Title: Outer membrane ferric citrate porin (fecA) in Pseudomonas putida

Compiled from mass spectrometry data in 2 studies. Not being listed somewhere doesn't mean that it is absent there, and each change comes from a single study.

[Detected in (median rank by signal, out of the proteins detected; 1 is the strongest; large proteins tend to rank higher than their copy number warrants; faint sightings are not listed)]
cultured cells: no. 1700 of 2600 (1 study)

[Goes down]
Pseudomonas putida KT2440 cells in early exponential growth | 0.2 mM NaF vs no NaF in crcB deletion | 2.4x (n=3)

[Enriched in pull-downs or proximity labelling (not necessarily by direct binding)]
Pseudomonas putida KT2440 cells labeled in situ and enriched on streptavidin | PQQ2 probe vs native PQQ | quantified only in PQQ2 probe (n=4)
Pseudomonas putida KT2440 cells labeled in situ and enriched on streptavidin | PQQ4 probe vs native PQQ | quantified only in PQQ4 probe (n=4)
Pseudomonas putida KT2440 cells labeled in situ and enriched on streptavidin | PQQ6 probe vs native PQQ | quantified only in PQQ6 probe (n=4)